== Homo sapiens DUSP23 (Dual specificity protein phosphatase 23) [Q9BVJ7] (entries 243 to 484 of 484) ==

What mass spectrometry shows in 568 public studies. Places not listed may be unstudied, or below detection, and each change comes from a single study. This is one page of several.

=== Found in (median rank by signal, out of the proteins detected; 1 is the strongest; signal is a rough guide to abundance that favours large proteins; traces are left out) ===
LS1034 cells; rank 3400 of 7900 (1 study)
MDA-MB-231 cells; rank 3000 of 5700 (17 studies, middle half 2400 to 3100)
A375R cells; rank 3000 of 5600 (1 study)
NCI-H1568 cells; rank 3300 of 7200 (1 study)
U937 cells; rank 3000 of 5800 (3 studies, 2900 to 3300)
A375 cells; rank 3100 of 6200 (9 studies, middle half 2800 to 3800)
pluripotent stem cells; rank 3000 of 5600 (1 study)
SK-MEL-28 cells; rank 4100 of 11000 (1 study)
PNT1A cells; rank 2900 of 5300 (1 study)
monocytes; rank 2500 of 3900 (1 study)
RPMI-8226 cells; rank 3100 of 6200 (2 studies, 2400 to 3800)
SNU-C5 cells (Homo sapiens with Escherichia coli); rank 3800 of 9100 (1 study)
organotypic epidermis; rank 3300 of 6700 (1 study)
activated CD4+ T cells; rank 2400 of 3400 (1 study)
articular chondrocytes; rank 3400 of 7200 (1 study)
WaGa cells (Homo sapiens with Merkel cell polyomavirus); rank 2500 of 4000 (1 study)
glioblastoma; rank 3700 of 8300 (2 studies, 3100 to 4300)
kidney tubular epithelial cells; rank 3900 of 9200 (1 study)
bronchial epithelial cells (Homo sapiens with Severe acute respiratory syndrome-related coronavirus); rank 3000 of 5400 (1 study)
KG-1a cells; rank 3200 of 6000 (1 study)
induced regulatory T cells; rank 2400 of 3500 (1 study)
RKO cells; rank 3500 of 7100 (4 studies, 2600 to 4400)
LNCaP AI cells; rank 3400 of 6700 (1 study)
PSN1 cells; rank 3900 of 8900 (1 study)
T24 cells; rank 3600 of 7700 (2 studies, 3400 to 3900)
K562 cells; rank 3600 of 7400 (8 studies, middle half 3200 to 4500)
aortic valve; rank 2600 of 3800 (1 study)
lung tumor; rank 3100 of 5700 (4 studies, 2300 to 4000)
T47D cells; rank 3100 of 5700 (4 studies, 2800 to 3200)
SNU-C5 cells; rank 3700 of 8000 (1 study)
oral squamous cell carcinoma; rank 2800 of 4600 (1 study)
MDA-MB-231-LM2 cells; rank 3100 of 5600 (1 study)
HAP1 cells; rank 3500 of 7100 (7 studies, 2500 to 4400)
EOL-1 cells; rank 3200 of 5900 (1 study)
H460 cells; rank 3400 of 6500 (1 study)
A549-ACE2 cells (Homo sapiens with Severe acute respiratory syndrome coronavirus 2); rank 3300 of 6000 (2 studies, 2500 to 4000)
enteroids; rank 3400 of 6300 (1 study)
NIH:OVCAR-3 cells; rank 3000 of 4900 (1 study)
bronchial epithelial cells (Homo sapiens with Severe acute respiratory syndrome coronavirus 2); rank 3100 of 5400 (1 study)
bone marrow mesenchymal stromal cells; rank 3200 of 5800 (1 study)
Huh7 cells; rank 3600 of 7200 (3 studies, 2200 to 6000)
A549-ACE2 cells; rank 3300 of 6000 (2 studies, 2500 to 4100)
CaOV3 cells; rank 3000 of 5000 (1 study)
trophectoderm-like cells; rank 4000 of 8600 (1 study)
skin-derived mast cells; rank 2700 of 4100 (1 study)
head and neck squamous cell carcinoma tumor; rank 4100 of 9200 (1 study)
cultured adipocytes; rank 3300 of 6000 (1 study)
ARPE-19 cells; rank 3500 of 6600 (2 studies, 2600 to 4400)
DLD-1 cells; rank 4200 of 9300 (2 studies, 3000 to 5300)
MM6 cells; rank 3300 of 5900 (1 study)
endothelial cells; rank 2900 of 4300 (1 study)
COR-L24 cells; rank 4000 of 8500 (1 study)
synovial fibroblasts; rank 3400 of 6000 (1 study)
iPSC-derived midbrain progenitor cells; rank 3600 of 6700 (1 study)
HK-2 cells (Homo sapiens with Severe acute respiratory syndrome coronavirus 2); rank 2900 of 4300 (1 study)
AsPC-1 cells; rank 3600 of 6700 (1 study)
gingival fibroblasts (Homo sapiens with Human alphaherpesvirus 1); rank 3200 of 5200 (1 study)
substantia nigra; rank 3100 of 5000 (2 studies, 2900 to 3400)
pancreatic tumor; rank 4000 of 8200 (2 studies, 3500 to 4500)
Burkitt lymphoma tumor; rank 3100 of 4900 (1 study)
CD4+CCR6+ T cells; rank 3100 of 5000 (1 study)
retinal pigment epithelium; rank 3800 of 7100 (1 study)
induced neurons; rank 4200 of 8700 (2 studies, 3900 to 4500)
K029A cells; rank 3700 of 6600 (1 study)
CD8+ CAR-T cells; rank 3600 of 6400 (1 study)
DKFZ-BT66 cells; rank 3400 of 5700 (1 study)
ME-1 cells; rank 3400 of 5800 (1 study)
osteoblasts; rank 3800 of 7100 (1 study)
mammary xenograft tumor (Homo sapiens with Mus musculus); rank 4100 of 8100 (1 study)
TEX cells; rank 3800 of 6800 (1 study)
colon cancer cells; rank 3600 of 6100 (1 study)
T cells; rank 3300 of 5100 (1 study)
interventricular septum; rank 3400 of 5400 (1 study)
CD4+ T cells; rank 4000 of 7700 (2 studies, 2800 to 5300)
giant cell tumor of bone cells; rank 3900 of 7000 (1 study)
BT-20 cells; rank 3600 of 6000 (2 studies, 1600 to 5500)
dermal fibroblasts; rank 3500 of 5800 (3 studies, 2600 to 3900)
gastric cancer cell lines; rank 4000 of 7500 (1 study)
LM3 cells; rank 3400 of 5300 (1 study)
mesenchymal stem cells; rank 4000 of 7500 (1 study)
hepatic stellate cells; rank 3700 of 6400 (1 study)
hippocampus; rank 3400 of 5300 (1 study)
Panc 10.05 cells; rank 3500 of 5500 (1 study)
Mono-Mac-6 cells; rank 3600 of 6000 (1 study)
osteosarcoma cells; rank 4000 of 7100 (1 study)
KURAMOCHI cells; rank 3400 of 5100 (1 study)
brain organoids (Homo sapiens with Oropouche virus); rank 3500 of 5200 (1 study)
SD-1 cells; rank 3600 of 5700 (1 study)
NCI-H929 cells; rank 4500 of 8500 (1 study)
Panc-1 cells; rank 4000 of 6600 (5 studies, 2500 to 4600)
embryonic stem cells; rank 4400 of 8100 (4 studies, 1800 to 5200)
tumor; rank 3900 of 6200 (1 study)
MD55A3 cells; rank 4300 of 7700 (1 study)
Caco-2 cells (Homo sapiens with Severe acute respiratory syndrome coronavirus 2); rank 3900 of 6100 (2 studies, 2800 to 5000)
pancreatic neuroendocrine neoplasm; rank 4200 of 7000 (1 study)
iPSC-derived cardiac cells; rank 4200 of 6800 (1 study)
peripheral blood leukemia cells; rank 3800 of 5600 (3 studies, 3100 to 3800)
GP2d cells; rank 4000 of 6200 (1 study)
Hs 578T cells; rank 3700 of 5500 (1 study)
HUVEC-CS cells; rank 3900 of 5900 (1 study)
stem cell-derived cerebral organoids; rank 3800 of 5600 (1 study)
cultured breast cell line; rank 4200 of 6900 (1 study)
foreskin fibroblasts; rank 4800 of 9000 (1 study)
U-87 MG cells; rank 4500 of 7900 (2 studies, 4500 to 4600)
embryoid bodies; rank 5000 of 9500 (1 study)
BT-474 cells; rank 3800 of 5600 (1 study)
A549 cells (Homo sapiens with Human adenovirus C serotype 5); rank 3900 of 5600 (1 study)
pancreatic cancer cells; rank 4100 of 6300 (1 study)
cancer cell lines; rank 4300 of 6600 (1 study)
KBM-7 cells; rank 4600 of 7500 (1 study)
white matter; rank 4400 of 6900 (1 study)
iPSC-derived neurons; rank 4600 of 7600 (2 studies, 4500 to 4800)
SK-MEL-2 cells; rank 4300 of 6600 (1 study)
synovial membrane; rank 4500 of 7000 (1 study)
HMy2.C1R cells; rank 4800 of 7700 (1 study)
glioma stem cells; rank 4600 of 7000 (1 study)
1BR3-hTERT cells; rank 4700 of 7400 (1 study)
intestinal organoid monolayers (Homo sapiens with microbial community); rank 4400 of 6300 (1 study)
placenta barrier model; rank 4900 of 7000 (1 study)
HEK293 cells; rank 5900 of 10000 (2 studies, 5600 to 6200)
LPS141 cells; rank 5600 of 8200 (1 study)
KYSE-270 cells; rank 5600 of 8300 (1 study)
prefrontal cortex; rank 5700 of 8500 (1 study)

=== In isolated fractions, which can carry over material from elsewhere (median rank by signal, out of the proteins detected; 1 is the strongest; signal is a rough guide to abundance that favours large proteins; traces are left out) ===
breast adipose tissue, extracellular vesicles; rank 680 of 2300 (1 study)
brain white matter, myelin; rank 1100 of 4600 (1 study)

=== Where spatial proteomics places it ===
cytosol; NCI-H727 cells, SGBS adipocytes, SGBS preadipocytes, A549 cells

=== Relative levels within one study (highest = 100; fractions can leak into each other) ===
kidney cancer cell lines 100, breast cancer cell lines 89, skin cancer cell lines 80, thyroid cancer cells 77, down to soft tissue cancer cell lines 18
HCC70 cells 100, HCC1569 cells 91, LCC2 cells 90, HCC1954 cells 85, down to BT-549 cells 51
SKM-1 cells 100, HEL92.1.7 cells 68, PL-21 cells 57, PLB-985 cells 48, down to SET-2 cells 6
SH-4 cells 100, G-361 cells 84, SK-MEL-3 cells 40, A375 cells 40, down to RPMI-7951 cells 20
COG-LL-402h cells 100, NALM-16 cells 93, SEM cells 90, TALL-104 cells 89, down to Jurkat cells 20
TT cells 100, COR-L24 cells 60, KYSE-270 cells 17, SU.86.86 cells 9
CAL-33 cells 100, HEK293T cells 3, SK-N-AS cells 2
pelvis 100, vertebra 78, skull 42
HuH-1 cells 100, SNU-387 cells 73, SNU-182 cells 65, PH5CH hepatocytes 36, down to HepG2 cells 2
NCI-H2030 cells 100, NCI-H1975 cells 57, SK-MEL-147 cells 54, A431 cells 41, down to LPS141 cells 9
HuH-1 cells 100, SNU-387 cells 72, SNU-182 cells 65, PH5CM-LTb1 cells 50, down to HepG2 cells 2
OVSAHO cells 100, JHOC-5 cells 69, SK-OV-3 cells 61, CaOV3 cells 45, down to ES-2 cells 13
fractions of neural stem cells: cytosol 100, whole 80, nucleus 32
MOLM-16 cells 100, NOMO-1 cells 75, K562 cells 40

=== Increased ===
22Rv1 prostate cancer cells vs benign RWPE-1 cells, both in MEM [human 22Rv1 prostate cancer cells vs human RWPE-1 benign prostate epithelial cells]: 2.1× (n=3)
BRAF-inhibitor-resistant A375R vs parental A375, both DMSO-treated [BRAF-inhibitor-resistant human A375R melanoma cells selected with PLX4032 vs human A375 melanoma cells]: 2× (n=4)
TGS1 knockdown vs control shRNA [human acute myeloid leukaemia cells]: 1.8× (n=3)
Y-39983 ROCK inhibitor (1 µM, 48 h) vs vehicle control [human ARPE-19 retinal pigment epithelial cells]: 1.6× (n=3)
osteogenic induction for 14 days vs growth medium (day 0), mock control cells [human ASC/TERT1 adipose-derived mesenchymal stem cells carrying an empty vector]: 2× (n=3)
osteogenic induction for 14 days vs growth medium (day 0), control shRNA cells [human ASC/TERT1 adipose-derived mesenchymal stem cells carrying a control shRNA vector]: 1.9× (n=3)
EBV infection (2 days) vs uninfected [primary B cells isolated from human peripheral blood and cultured]: 1.3× (n=3)
EBV infection (4 days) vs uninfected [primary B cells isolated from human peripheral blood and cultured]: 1.6× (n=3)
EBV infection (7 days) vs uninfected [primary B cells isolated from human peripheral blood and cultured]: 1.5× (n=3)
triple-negative breast tumor vs matched adjacent non-tumor tissue [surgically resected breast tissue from patients with triple-negative breast cancer]: 1.8× (n=9)
cortical organoids (IDMA medium) vs undifferentiated iPSCs [10-week cortical organoids differentiated from human induced pluripotent stem cells vs human induced pluripotent stem cells (UCLiOO017-A-1 line)]: 1.7× (n=3)
rosiglitazone vs solvent control [adipocytes differentiated in culture from stromal vascular fraction cells of human subcutaneous adipose tissue]: 1.9× (n=7)
embryoid body differentiation vs undifferentiated stem cells [embryoid bodies differentiated from human H9 embryonic stem cells vs human H9 embryonic stem cells]: 1.5× (n=3)
5 µM FRB44 vs untreated [patient-derived GNS166 glioma stem cells cultured as adherent neural stem cell cultures]: 1.6× (n=4)
USP18 knockout vs wild type, both treated with IFN [human HAP1 cells]: 1.6× (n=3)
gefitinib-resistant HCC827/GR vs parental HCC827 [human HCC827 lung adenocarcinoma cells]: 2.6× (n=3)
HNF4A DNA-binding domain deletion vs wild type, at day 9 [hepatic progenitor cells (day 9 of differentiation) derived from human embryonic stem cells]: 1.9× (n=4)
HNF4A DNA-binding domain deletion vs wild type, at day 16 [immature hepatocytes (day 16 of differentiation) derived from human embryonic stem cells]: 1.6× (n=4)
hydrogen peroxide (2 h, lysed 24 h later) vs untreated [proliferative early-passage human IMR90 lung fibroblasts]: 1.9× (n=3)
iPSC 201B7 vs parental dermal fibroblasts [human induced pluripotent stem cells 201B7 vs human dermal fibroblasts HDF1388 in culture]: 1.6× (n=3)
hepatocellular carcinoma tumor vs adjacent non-tumor tissue [liver tissue from patients with hepatocellular carcinoma]: 2.1× (n=124)
STARD7 shRNA knockdown vs control shRNA [human MCF7 breast cancer cells]: 1.9× (n=3)
formalin-fixed paraffin-embedded vs fresh frozen preservation [WHO grade I meningioma tumour tissue from patients]: 3.5× (n=8)
pancreatic ductal adenocarcinoma vs normal [formalin-fixed paraffin-embedded pancreas tissue from people]: quantified only in ductal adenocarcinoma (n=9)
signet ring carcinoma cells vs non-cancerous epithelial cells [laser-microdissected cells from formalin-fixed prostate tissue of a patient with signet ring cell carcinoma]: 1.7× (n=3)
palbociclib alone (enlarged) vs palbociclib plus Torin1 for 6 days [human RPE1 cells arrested in G1 with palbociclib]: 1.4× (n=3)
rosiglitazone vs DMSO (8 days) [in vitro differentiated human SGBS adipocytes]: 2.3× (n=3)
10 µM TBBPS vs DMSO (8 days) [in vitro differentiated human SGBS adipocytes]: 2× (n=4)
10 µM TCBPS vs DMSO (8 days) [in vitro differentiated human SGBS adipocytes]: 1.7× (n=4)
differentiated vs undifferentiated, wild type [human SH-SY5Y neuroblastoma cells]: 1.6× (n=3)
FT671 vs DMSO, undifferentiated [human SH-SY5Y neuroblastoma cells]: 2× (n=3)
retinoic acid then retinoic acid plus TPA in 10% FBS for 6 days vs undifferentiated [human SH-SY5Y neuroblastoma cells]: 1.6× (n=3)
retinoic acid then retinoic acid plus TPA in 3% FBS for 6 days vs undifferentiated [human SH-SY5Y neuroblastoma cells]: 2× (n=3)
periprosthetic joint infection vs non-infectious arthroplasty failure [sonicate fluid from arthroplasty components removed at revision surgery from people]: 1.6× (n=24)
PMA-differentiated M0 macrophages vs undifferentiated THP-1 monocytes [PMA-differentiated human THP-1 macrophages vs human THP-1 cells]: 3.1× (n=3)

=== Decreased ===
term vs second trimester gestation [extracellular vesicles isolated from human amniotic fluid]: 2.2× (n=6)
prototypic OROV BeAn infection vs mock [brain organoids derived from human induced pluripotent stem cells]: 1.5× (n=3)
BT-549 triple-negative breast cancer cells vs non-tumorigenic MCF-10A cells [human BT-549 breast cancer cells vs human MCF-10A breast epithelial cells]: 13× (n=9)
day 43 vs day 0 of differentiation [human cerebral organoids derived from stem cells]: 1.7× (n=4)
day 70 vs day 0 of differentiation [human cerebral organoids derived from stem cells]: 1.4× (n=4)
embryoid bodies vs iPSCs [embryoid bodies differentiated from human hi12 iPSCs vs human hi12 induced pluripotent stem cells]: 1.5× (n=3)
Barrett's esophagus vs normal esophagus [esophageal biopsies from humans]: 1.5× (n=5)
doxycycline-induced EWSR1-FLI1 knockdown vs untreated [human EW-22 Ewing sarcoma cells with doxycycline-inducible EWSR1-FLI1 shRNA]: 1.5× (n=3)
Alzheimer's disease (Braak 4-6) vs non-demented controls (Braak 0-3) [frontal cortex tissue homogenates from human donors]: 1.5× (n=30)
PNPLA3-I148M vs wild-type PNPLA3 [human Hep3B hepatoma cells with endogenous PNPLA3 (HiBiT-tagged)]: 1.7× (n=8)
PNPLA3-I148M vs wild-type PNPLA3, both treated with oleic acid for 16 h [human Hep3B hepatoma cells with endogenous PNPLA3 (HiBiT-tagged)]: 1.6× (n=8)
venetoclax-azacitidine resistant subline vs parental [human HL-60 acute myeloid leukemia cells]: 1.8× (n=4)
Ngn2-induced neurons (18 days) vs hiPSCs [human hiPSC-derived Ngn2-induced neurons vs human hiPSCs]: 2.1× (n=2)
day 4 vs day 0 of neuronal differentiation [H9 human embryonic stem cells differentiating into induced neurons by NGN2 induction]: 2.3× (n=2)
day 6 vs day 0 of neuronal differentiation [H9 human embryonic stem cells differentiating into induced neurons by NGN2 induction]: 3.1× (n=2)
day 8 vs day 0 of neuronal differentiation [H9 human embryonic stem cells differentiating into induced neurons by NGN2 induction]: 2.1× (n=2)
day 10 vs day 0 of neuronal differentiation [H9 human embryonic stem cells differentiating into induced neurons by NGN2 induction]: 1.7× (n=2)
day 12 vs day 0 of neuronal differentiation [H9 human embryonic stem cells differentiating into induced neurons by NGN2 induction]: 1.8× (n=2)
day 7 of neuronal induction vs undifferentiated iPSCs [human iPSC-derived cells carrying doxycycline-inducible NGN2, cultured feeder-free]: 2.4× (n=3)
day 14 of neuronal induction vs undifferentiated iPSCs [human iPSC-derived cells carrying doxycycline-inducible NGN2, cultured feeder-free]: 3× (n=3)
day 60 vs day 5 of maturation, wild type [human iPSC-derived cardiomyocytes]: 2.9× (n=3)
iPSC-derived endothelial cells (day 21) vs undifferentiated iPSCs [human iPSC-derived endothelial cells vs human induced pluripotent stem cells]: 2.7× (n=3)
day 3 of neuronal differentiation vs undifferentiated iPSCs [human KOLF2.1J iPSCs differentiated into neurons in culture]: 2.7× (n=5)
day 10 of neuronal differentiation vs undifferentiated iPSCs [human KOLF2.1J iPSCs differentiated into neurons in culture]: 3.3× (n=5)
day 21 of neuronal differentiation vs undifferentiated iPSCs [human KOLF2.1J iPSCs differentiated into neurons in culture]: 3.6× (n=5)
day 28 of neuronal differentiation vs undifferentiated iPSCs [human KOLF2.1J iPSCs differentiated into neurons in culture]: quantified only in day 0 (n=5)
day 4 of differentiation vs day 0 iPSCs [human Ff-I01 iPSCs differentiated into hepatocyte-like cells in 2D culture]: 1.6× (n=2)
day 7 of differentiation vs day 0 iPSCs [human Ff-I01 iPSCs differentiated into hepatocyte-like cells in 2D culture]: 2.4× (n=3)
day 9 of differentiation vs day 0 iPSCs [human Ff-I01 iPSCs differentiated into hepatocyte-like cells in 2D culture]: 2.3× (n=3)
day 11 of differentiation vs day 0 iPSCs [human Ff-I01 iPSCs differentiated into hepatocyte-like cells in 2D culture]: 2.4× (n=3)
day 13 of differentiation vs day 0 iPSCs [human Ff-I01 iPSCs differentiated into hepatocyte-like cells in 2D culture]: 1.9× (n=3)
chronic BRAF-inhibitor resistant vs parental, both DMSO-treated [human K029A melanoma cells]: 2.4× (n=3)
heat shock (1 h recovery) vs mock shock [NP-40-soluble proteins of human K562 cells]: 1.4× (n=3)
day 34 vs day 22 of differentiation [kidney organoids differentiated from human induced pluripotent stem cells]: 2× (n=3)
differentiation day 2 (48 h) vs proliferating myoblasts (day -1) [immortalized human KM155C25 skeletal muscle satellite cells]: 1.4× (n=3)
differentiation day 3 (72 h) vs proliferating myoblasts (day -1) [immortalized human KM155C25 skeletal muscle satellite cells]: 1.7× (n=3)
differentiation day 4 (96 h) vs proliferating myoblasts (day -1) [immortalized human KM155C25 skeletal muscle satellite cells]: 1.9× (n=3)
long-term estrogen-deprived (LTED) vs parental, both serum-starved and unstimulated [human MCF7 breast cancer cells]: 2.1× (n=3)
tamoxifen-resistant (TAMR) vs parental, both serum-starved and unstimulated [human MCF7 breast cancer cells]: 1.8× (n=3)
long-term estrogen-deprived (LTED) cells in their own estrogen-free medium vs parental cells in normal medium [human MCF7 breast cancer cells]: 1.9× (n=3)
tamoxifen-resistant (TAMR) cells with 4-hydroxytamoxifen vs parental cells in normal medium [human MCF7 breast cancer cells]: 1.5× (n=3)
long-term estrogen deprivation vs parental regular medium [human MCF7 breast cancer cells]: 1.8× (n=3)
MDA-MB-231 triple-negative breast cancer cells vs non-tumorigenic MCF-10A cells [human MDA-MB-231 breast cancer cells vs human MCF-10A breast epithelial cells]: 2× (n=9)
M1 polarization (LPS + IFN-gamma) vs M2 polarization (IL-4 + IL-13) [in vitro polarized macrophages derived from blood monocytes of healthy donors]: 1.5× (n=3)
day 59 duct-like organoids vs day 13 pancreatic progenitors [pancreatic cells differentiated in vitro from human embryonic stem cell line HUES8]: 1.5× (n=3)
PC3 prostate cancer cells vs benign RWPE-1 cells, both in MEM [human PC3 prostate cancer cells vs human RWPE-1 benign prostate epithelial cells]: 5.3× (n=3)
day 3 vs day 0 of neuronal induction, 2D culture [human ReNcell neural stem cells differentiated into neurons]: 1.3× (n=2)
day 8 vs day 0 of neuronal induction, 2D culture [human ReNcell neural stem cells differentiated into neurons]: 1.5× (n=2)
10 µM TBBPA vs DMSO (8 days) [in vitro differentiated human SGBS adipocytes]: 1.7× (n=4)
MZ1-resistant vs parental [human SUM159 breast cancer cells]: 1.6× (n=4)

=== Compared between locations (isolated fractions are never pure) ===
late vs early endosomes, infected without amphotericin B [Homo sapiens A549 cells]: 1.6× higher (n=3)
nucleus vs cytosol, resting cells [Homo sapiens CD4+ T cells]: 2.3× lower (n=3)
membrane/organelle fraction vs cytosol, resting cells [Homo sapiens CD4+ T cells]: 2× lower (n=3)
FOXJ1-positive vs FOXJ1-negative epithelium [laser-microdissected epithelial cells from human fallopian tube lesions and high-grade serous carcinoma]: 1.6× lower (n=25)
foreskin fibroblasts vs HS980 embryonic stem cells [Homo sapiens]: 1.4× lower (n=3)
HCT116 vs HCT15 cells, both with BSA vehicle [Homo sapiens]: 1.9× higher (n=6)
hepatic stellate cells vs hepatocytes [Homo sapiens]: 6× lower (n=3)
HepG2 cells vs PH5CH hepatocytes [Homo sapiens]: 20× lower (n=3)
HLE cells vs PH5CH hepatocytes [Homo sapiens]: 1.7× lower (n=3)
hiPS cells vs HEK293 cells, both carrying inducible KRAB-dCas9 [Homo sapiens]: 30× higher (n=3)
KURAMOCHI vs OVSAHO cells [Homo sapiens]: 2.9× lower (n=6)
liver sinusoidal endothelial cells vs hepatocytes [Homo sapiens]: 3.7× lower (n=3)
nucleus vs whole cell input [human neural stem cells]: 2.5× lower (n=4)
nucleus vs cytosol [human neural stem cells]: 3.1× lower (n=4)
PC3 vs 22RV1 cells, both vehicle controls in full medium [Homo sapiens]: quantified only in 22RV1 control (n=2)
skull vs pelvis [Homo sapiens]: 2.2× lower (n=15)
skull vs vertebra [Homo sapiens]: 1.8× lower (n=15)